## LOC107945224, Coatomer subunit delta, Gossypium hirsutum

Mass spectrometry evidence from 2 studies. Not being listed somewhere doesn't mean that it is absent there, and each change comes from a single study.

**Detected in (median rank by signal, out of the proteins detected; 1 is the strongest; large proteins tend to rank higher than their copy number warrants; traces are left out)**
- mature pollen  #470 of 4400 (1 study)
- pollen  #400 of 810 (1 study)
- pollen, binucleate microspore stage  #1400 of 4500 (1 study)
- pollen, tetrad stage  #3000 of 4400 (1 study)